== Mus musculus Plp2 (Proteolipid protein 2) [Q9R1Q7] ==

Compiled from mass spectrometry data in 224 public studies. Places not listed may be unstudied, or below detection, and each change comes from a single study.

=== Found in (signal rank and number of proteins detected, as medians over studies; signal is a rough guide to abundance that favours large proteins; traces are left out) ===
- Hoxb8-derived neutrophils | no. 83 of 3900 (1 study)
- GT1-7 cells | no. 160 of 3700 (1 study)
- liver-recruited macrophages | no. 220 of 4600 (1 study)
- tenocytes | no. 270 of 6200 (1 study)
- paw skin | no. 310 of 6900 (2 studies, 240 to 370)
- CD4+ T cells | no. 320 of 7400 (3 studies, 310 to 1000)
- intestinal epithelial cells | no. 370 of 7300 (1 study)
- RIL-175 cells | no. 190 of 1900 (1 study)
- pancreatic cancer cells | no. 490 of 7100 (1 study)
- blood myeloid cells | no. 470 of 6000 (1 study)
- C2C12 myotubes | no. 400 of 3800 (3 studies, 98 to 1600)
- gonadal white adipocytes | no. 610 of 7600 (1 study)
- hepatoma cells | no. 690 of 8600 (1 study)
- stomach | no. 680 of 8000 (2 studies, 640 to 720)
- IMG microglial cells | no. 690 of 7700 (2 studies, 280 to 1100)
- bone marrow-derived macrophages | no. 550 of 4900 (6 studies, 210 to 1800)
- AML12 cells | no. 620 of 5800 (2 studies, 360 to 900)
- aorta | no. 400 of 2200 (2 studies, 380 to 420)
- mast cells | no. 750 of 6600 (1 study)
- tear fluid | no. 330 of 1100 (1 study)
- kidney glomerulus | no. 980 of 8800 (1 study)
- kidney tubules | no. 860 of 6600 (1 study)
- Hepa 1-6 cells | no. 720 of 4500 (1 study)
- embryonic fibroblasts | no. 860 of 6400 (16 studies, middle half 640 to 1400)
- visceral adipose tissue | no. 860 of 6300 (2 studies, 530 to 1200)
- thoracic aorta | no. 990 of 7900 (1 study)
- RAW264.7 cells | no. 800 of 5100 (2 studies, 590 to 1000)
- monocytic MDSCs | no. 510 of 1900 (1 study)
- BV-2 cells | no. 1000 of 7100 (2 studies, 940 to 1100)
- Th2 cells | no. 1000 of 7200 (2 studies, 850 to 1200)
- distal colon | no. 940 of 6000 (1 study)
- pancreatic ductal adenocarcinoma xenograft (Homo sapiens with Mus musculus) | no. 670 of 2800 (1 study)
- small cell lung cancer cells | no. 960 of 5700 (1 study)
- calvarial osteoblasts | no. 890 of 4800 (1 study)
- osteoclasts | no. 800 of 3500 (1 study)
- γδT17 cells | no. 1100 of 6100 (1 study)
- femur | no. 1100 of 6200 (1 study)
- proximal colon | no. 1100 of 5900 (1 study)
- T cells | no. 1200 of 7400 (1 study)
- macrophages | no. 1100 of 5500 (2 studies, 1100 to 1200)
- colon | no. 1200 of 6000 (4 studies, 1100 to 1400)
- blastocyst | no. 1100 of 5200 (2 studies, 1100 to 1200)
- small intestine epithelium | no. 1000 of 4200 (2 studies, 470 to 1600)
- bone marrow stromal cells | no. 450 of 800 (1 study)
- pancreas | no. 1400 of 7400 (2 studies, 1300 to 1600)
- granulosa cells | no. 930 of 3200 (1 study)
- intestine | no. 1500 of 7800 (2 studies)
- muscle stem cells | no. 1300 of 5900 (2 studies)
- CGR8 cells | no. 1400 of 6000 (1 study)
- prostate | no. 980 of 3100 (2 studies, 960 to 1000)
- subcutaneous adipose tissue | no. 1400 of 6200 (2 studies, 460 to 2300)
- primary myoblasts | no. 1400 of 5000 (2 studies, 870 to 1800)
- left ventricle | no. 1300 of 5000 (2 studies, 1100 to 1600)
- embryonic stem cells | no. 1400 of 5000 (11 studies, middle half 1000 to 2300)
- natural killer cells | no. 1300 of 4600 (2 studies, 870 to 1800)
- cultured microglia | no. 1700 of 7000 (1 study)
- CLU177 cells | no. 1300 of 4100 (1 study)
- T-cell blasts | no. 1400 of 4100 (1 study)
- lung | no. 1700 of 6100 (8 studies, middle half 650 to 3100)
- ileum | no. 1700 of 6100 (1 study)
- sciatic nerve | no. 1800 of 6400 (5 studies, 490 to 2900)
- circle of Willis | no. 1400 of 4000 (1 study)
- alveolar macrophages | no. 1400 of 4000 (1 study)
- lung tumor | no. 1500 of 4400 (1 study)
- pulmonary artery smooth muscle cells | no. 1100 of 2200 (1 study)
- soleus muscle | no. 1400 of 3800 (2 studies, 630 to 2200)
- pelvis | no. 1800 of 6100 (1 study)
- tendon | no. 1400 of 3600 (1 study)
- MutuDC cells | no. 1900 of 6400 (1 study)
- Pfa1 embryonic fibroblasts | no. 1200 of 2800 (1 study)
- 3T3-L1 adipocytes | no. 1100 of 2200 (1 study)
- jejunum | no. 1800 of 5400 (3 studies, 1000 to 2500)
- NIH-3T3 cells | no. 1800 of 5700 (3 studies, 720 to 3200)
- skeletal muscle fibers | no. 1000 of 1800 (1 study)
- colon epithelial cells | no. 1700 of 4700 (3 studies, 1600 to 3500)
- LM3 cells | no. 1900 of 5800 (1 study)
- spleen | no. 2300 of 8200 (6 studies, 1300 to 4600)
- pancreatic islets | no. 2300 of 8400 (3 studies, 1100 to 3900)
- forearm bone | no. 2000 of 6400 (1 study)
- heart | no. 1800 of 4800 (8 studies, middle half 1500 to 2100)
- dorsal root ganglion | no. 2400 of 8800 (2 studies, 1600 to 3200)
- neuroblastoma tumor | no. 2300 of 8200 (2 studies, 1800 to 2800)
- kidney | no. 2200 of 7000 (6 studies, 1700 to 2700)
- CD8+ T cells | no. 2200 of 6800 (9 studies, middle half 700 to 2600)
- preosteoclasts | no. 2000 of 5600 (1 study)
- round spermatids | no. 2000 of 5200 (1 study)
- subcutaneous white adipose tissue | no. 2300 of 6900 (2 studies, 2100 to 2600)
- KP-1 cells | no. 1700 of 3600 (1 study)
- small intestine | no. 2400 of 6900 (1 study)
- gastrocnemius muscle | no. 1800 of 4100 (3 studies, 1700 to 2200)
- muscle-tendon junction | no. 1700 of 3400 (1 study)
- cecum | no. 1900 of 4200 (1 study)
- skeletal muscle | no. 1900 of 4200 (4 studies, 820 to 2600)
- cytotoxic T cells | no. 2400 of 6600 (5 studies, 2200 to 3200)
- posterior presomitic mesoderm | no. 2600 of 7400 (1 study)
- KPK cells | no. 1900 of 3700 (1 study)
- peripheral nerve | no. 1700 of 2900 (1 study)
- glomerulus | no. 2800 of 7200 (2 studies, 2300 to 3300)
- immortalized bone marrow-derived macrophages | no. 2300 of 5100 (1 study)
- anterior presomitic mesoderm | no. 2900 of 7500 (1 study)
- oocytes | no. 2300 of 4800 (2 studies, 2000 to 2600)
- lens fiber cells | no. 1600 of 2300 (1 study)
- brown adipose tissue | no. 2600 of 6000 (5 studies, 1100 to 3400)
- pericytes | no. 2400 of 5000 (1 study)
- bone marrow neutrophils | no. 2200 of 4000 (3 studies, 1600 to 2300)
- ovary | no. 3100 of 7900 (1 study)
- lung neutrophils | no. 2100 of 3800 (1 study)
- somites | no. 3000 of 7500 (1 study)
- epididymal white adipose tissue | no. 2900 of 6700 (2 studies, 2700 to 3000)
- calvaria | no. 2400 of 4600 (1 study)
- brain endothelial cells | no. 2700 of 5800 (2 studies, 1600 to 3900)
- sperm | no. 2400 of 4600 (2 studies, 2100 to 2800)
- synovial fluid cells | no. 2100 of 3100 (1 study)
- colon epithelium (Mus musculus with Citrobacter rodentium) | no. 3000 of 6300 (1 study)
- fibroblasts | no. 3000 of 6400 (2 studies, 2100 to 4000)
- skin fibroblasts | no. 2800 of 5400 (1 study)
- Ba/F3 cells | no. 3300 of 5700 (1 study)
- pluripotent stem cells | no. 3900 of 7000 (1 study)
- brain | no. 3900 of 6900 (3 studies, 3700 to 5200)
- activated B cells | no. 4600 of 7800 (2 studies, 3900 to 5300)
- primary neurons | no. 5300 of 9200 (1 study)
- testis | no. 5600 of 9500 (2 studies, 5200 to 6000)

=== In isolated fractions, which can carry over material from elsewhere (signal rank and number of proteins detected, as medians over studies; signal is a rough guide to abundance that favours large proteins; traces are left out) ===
- T-cell blasts, exosomes | no. 70 of 3100 (1 study)
- small intestinal epithelial cells, membranes | no. 210 of 6400 (1 study)
- RAW264.7 cells, phagosomes | no. 160 of 2800 (1 study)
- mesothelial cells, membranes | no. 240 of 6000 (1 study)
- E0771 LM2 cells, plasma membrane | no. 190 of 3300 (1 study)
- T-cell blasts, T-cell immunological synaptosomes | no. 220 of 3300 (1 study)
- hepatic stellate cells, membranes | no. 250 of 3900 (1 study)
- bone marrow, membranes | no. 590 of 8500 (1 study)
- sciatic nerve, myelin | no. 230 of 1000 (1 study)
- GT1-7 cells, light organelle pellet | no. 450 of 3500 (1 study)
- embryonic stem cells, nucleus | no. 890 of 6700 (1 study)
- GT1-7 cells, mitochondria | no. 710 of 3400 (1 study)
- gonadal white adipocytes, culture medium | no. 1200 of 6900 (1 study)
- small intestinal epithelial cells, cytosol | no. 1400 of 4900 (1 study)
- bone marrow, cytoplasm | no. 1700 of 7300 (1 study)

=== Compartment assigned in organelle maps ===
- plasma membrane | kidney, liver

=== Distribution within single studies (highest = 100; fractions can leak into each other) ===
- lung 100, spleen 3
- blastocyst 100, morula 50, 4-cell embryo 22, late 1-cell embryo 20, down to 8-cell embryo 17
- BV-2 cells 100, cultured microglia 49
- paw skin 100, dorsal root ganglion 15, sciatic nerve 6, dorsal spinal cord 3
- fractions of 4T1 cells: 2800 g pellet 100, motile vesicles 68, large extracellular vesicles 52, blebbisomes 46, down to small extracellular vesicles 18

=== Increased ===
- Myc knockout vs control [splenic follicular B cells from mice, sorted and activated in culture with anti-IgM and IL-4 for 24 h]: 2× (n=3)
- activated vs naive [primary B cells from mouse lymph nodes]: 2.2× (n=3)
- anti-CD40 + IL-4 (40 h) vs naive [B cells purified from lymph nodes of adult C57BL/6 mice]: 1.5× (n=3)
- anti-IgM + anti-CD40 + IL-4 (40 h) vs naive [B cells purified from lymph nodes of adult C57BL/6 mice]: 1.8× (n=3)
- anti-IgM + IL-4 (40 h) vs naive [B cells purified from lymph nodes of adult C57BL/6 mice]: 2.1× (n=3)
- mTOR inhibitor (5 days) vs normal E4.5 [single pre-implantation mouse embryos]: 1.9× (n=4)
- leukemia with heterozygous mutant IL7R vs control pro/pre-B cells [sorted CD45-intermediate B220-intermediate IgM-negative pro- and pre-B cell precursors from bone marrow of mice]: quantified only in IL7R het leukemia (n=3)
- Emc3 knockout vs floxed control [brown adipose tissue of mice]: 2.4× (n=3)
- Dot1l knockout vs wild type [mouse CD8 T cells activated and expanded in culture for 8 days]: 1.6× (n=4)
- Barth syndrome model vs wild type, both given solvent [heart tissue of mice]: 2.5× (n=3)
- liver-specific Uox knockout vs control [kidney of mice with hepatocyte-specific Uox deletion and control mice]: 1.5× (n=6)
- AML1-ETO-driven vs MLL-AF9-driven leukemia [leukemia stem cell-enriched GFP+Kit+ bone marrow cells from mice transplanted with LSK cells transduced with an oncogene]: 2.8× (n=4)
- CDAHFD vs regular chow [liver of mice]: 4.2× (n=6)
- hepatocyte Tsc1 knockout with RagA GTP vs wild type [livers of adult female mice after 24 h fasting]: 1.7× (n=4)
- APP NL-G-F knock-in vs wild type, 12 months old [CD11b-positive microglia isolated from cerebrum of mice]: 5.4× (n=3)
- morula vs 8-cell embryo [mouse oocytes and preimplantation embryos]: 2.5× (n=3)
- 24 h activation with anti-CD3/CD28 vs resting, young mice [naive CD4+ T cells purified from spleens of mice]: 2.6× (n=3)
- postnatal day 15 vs day 10 [oocytes isolated from mouse ovaries]: 2.6× (n=6)
- beta-cell Vps41 knockout vs floxed control [pancreatic islets of female mice]: 1.7× (n=3)
- fluvastatin pre-treatment vs none, both LPS + IL-4 in normal medium [splenic B cells from adult C57BL/6J mice]: 1.7× (n=4)

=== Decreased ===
- TLR9 ligand added vs none, in wild-type B cells stimulated with anti-IgM and anti-CD40 [splenic CD23+ B cells from mice, purified and stimulated in vitro]: 2× (n=4)
- TLR9 ligand added vs none, in Rock1 knockout B cells stimulated with anti-IgM and anti-CD40 [splenic CD23+ B cells from mice, purified and stimulated in vitro]: 2× (n=4)
- 4 weeks vs 1 week of age [brain of C57BL/6J mice]: 2× (n=9)
- 1.5 mM IMT (48 h) vs untreated control [mouse embryonic fibroblasts]: 1.7× (n=4)
- 2iL to serum/LIF for 3 days vs 2iL [mouse E14Tg2a embryonic stem cells]: 2.1× (n=3)
- wild-type Citrobacter rodentium infection vs uninfected [intestinal epithelial cells isolated from the colon of mice]: 1.3× (n=2)
- IL-4 vs untreated [cultured primary mouse mast cells]: 1.7× (n=4)
- IgE and IL-4 vs untreated [cultured primary mouse mast cells]: 1.6× (n=4)
- IL-4 and IL-33 vs untreated [cultured primary mouse mast cells]: 2.1× (n=4)
- IgE, IL-4 and IL-33 vs untreated [cultured primary mouse mast cells]: 1.9× (n=4)
- postnatal day 5 vs day 2 [oocytes isolated from mouse ovaries]: 6.5× (n=6)
- 24 h 2D culture of primary hepatocytes vs whole liver [primary hepatocytes isolated from liver of adult male C57BL/6NTac mice and 2D-cultured vs liver of adult male C57BL/6NTac mice]: quantified only in Liver (n=8)
- anti-IL-17RA antibody vs vehicle gel, both with imiquimod [back skin of adult mice]: 1.7× (n=6)

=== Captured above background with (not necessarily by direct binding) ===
- FZD4-BioID pull-down vs GFP-BioID pull-down [streptavidin pull-downs of V5-FZD4-BioID from mouse bEnd.3 brain endothelial cells vs streptavidin pull-downs of GFP-BioID from mouse bEnd.3 brain endothelial cells]: 2.8× (n=2)
- 10 µM sterculic acid vs vehicle, both after 100 ng/mL LPS for 24 h [streptavidin pull-downs of biotin-tetrazine clicked proteins from mouse DC2.4 dendritic cells]: 2.2× (n=3)
- hydroxylamine-treated vs no-hydroxylamine control, untreated cells [acyl-biotin exchange pull-downs from immortalized mouse bone marrow-derived macrophages]: quantified only in untreated HA+ (n=3)
- hydroxylamine-treated vs no-hydroxylamine control, LPS-stimulated cells [acyl-biotin exchange pull-downs from immortalized mouse bone marrow-derived macrophages]: quantified only in LPS HA+ (n=3)

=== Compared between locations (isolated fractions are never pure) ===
- MoVes vs small EVs [extracellular vesicles from mouse 4T1 breast cancer cells]: 4× higher (n=3)
- brain capillary fraction vs whole brain lysate [Mus musculus]: 7.8× higher (n=4)
- distal vs proximal colon epithelium [Mus musculus]: 2.4× higher (n=4)
- dorsal spinal cord vs dorsal root ganglia [Mus musculus]: 5× lower (n=6)
- BFP-positive vs reporter-negative cells [FACS-sorted cells from mouse embryonic stem cell-derived gastruloids]: quantified only in BFP-positive (n=3)
- lung vs kidney [Mus musculus]: quantified only in lung (n=3)
- nucleus vs cytosol [mouse neural stem cells]: 1.7× higher (n=4)
- TIS vs parental cell lysate [Mus musculus T-cell blasts]: 23× higher (n=3)
- exosomes vs parental cell lysate [Mus musculus T-cell blasts]: 130× higher (n=3)
- TIS vs parental cell lysate [Mus musculus T-cell blasts]: 97× higher (n=3)
- exosomes vs parental cell lysate [Mus musculus T-cell blasts]: 10× higher (n=3)
- tendon vs central muscle [soleus muscle of mice, dissected into parts]: 3.7× higher (n=4)